**TG 18:0_16:0_18:0**

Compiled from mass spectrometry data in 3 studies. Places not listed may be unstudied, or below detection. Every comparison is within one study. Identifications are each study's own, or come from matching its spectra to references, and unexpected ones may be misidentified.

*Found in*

  adipocyte spheroids (Homo sapiens)	1 study
  liver (Mus musculus)	1 study
  bone marrow-derived macrophages (Mus musculus)	1 study

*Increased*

  LPS plus IFNγ vs untreated [bone marrow-derived macrophages from mice]: 2.8× (n=4)
  hepatocyte-specific Fitm2 knockout vs floxed control [liver of chow-fed mice]: 2.3× (n=5)